# GCDH, Glutaryl-CoA dehydrogenase in Chlorocebus sabaeus

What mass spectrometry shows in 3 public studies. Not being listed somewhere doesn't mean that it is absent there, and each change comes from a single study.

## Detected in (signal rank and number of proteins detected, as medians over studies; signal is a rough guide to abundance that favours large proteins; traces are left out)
* Vero E6 cells (Chlorocebus sabaeus with Severe acute respiratory syndrome coronavirus 2)  no. 1800 of 5200 (2 studies, 1100 to 2500)
* Vero E6 cells  no. 1800 of 5100 (2 studies, 1100 to 2500)
* COS-7 cells  no. 5000 of 7900 (1 study)